# PA1933 Probable hydroxylase large subunit, Pseudomonas aeruginosa

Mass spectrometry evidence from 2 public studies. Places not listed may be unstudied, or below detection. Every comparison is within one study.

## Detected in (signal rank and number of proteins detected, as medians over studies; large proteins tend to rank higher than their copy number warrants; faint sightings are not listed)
  cultured cells [no. 2600 of 3900 (1 study)]

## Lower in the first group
  Pseudomonas aeruginosa cultured in LB medium to early stationary phase | oxaborole-resistant mutant 5 vs wild type | 1.7-fold (n=4)
  Pseudomonas aeruginosa cultured in LB medium to early stationary phase | oxaborole-resistant mutant 7 vs wild type | 1.7-fold (n=4)
  Pseudomonas aeruginosa cultured in LB medium to early stationary phase | oxaborole-resistant mutant 10 vs wild type | 1.9-fold (n=4)
  Pseudomonas aeruginosa cultured in LB medium to early stationary phase | oxaborole-resistant mutant 11 vs wild type | 3-fold (n=4)